== FAM98B (Family with sequence similarity 98 member B) in Gallus gallus [A0A8V0ZS11] ==

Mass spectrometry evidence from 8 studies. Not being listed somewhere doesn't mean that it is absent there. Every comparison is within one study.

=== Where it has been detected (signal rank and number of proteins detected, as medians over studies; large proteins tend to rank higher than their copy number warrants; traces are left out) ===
* chondrogenic micromass culture	no. 1400 of 5900 (1 study)
* DT40 cells	no. 1900 of 5100 (2 studies, 1500 to 2300)
* brain	no. 2500 of 6300 (1 study)
* midbrain	no. 2600 of 5800 (1 study)
* liver	no. 3000 of 5300 (1 study)
* bursa of Fabricius (Gallus gallus with Reticuloendotheliosis virus)	no. 3400 of 5600 (1 study)

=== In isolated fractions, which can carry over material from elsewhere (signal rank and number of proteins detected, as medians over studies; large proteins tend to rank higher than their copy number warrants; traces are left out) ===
* DT40 cells, chromatin	no. 910 of 4200 (1 study)

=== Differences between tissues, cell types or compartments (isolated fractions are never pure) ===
* Gallus gallus embryo cells; migrasomes (collagen) vs cell body: 1.8-fold lower (n=3)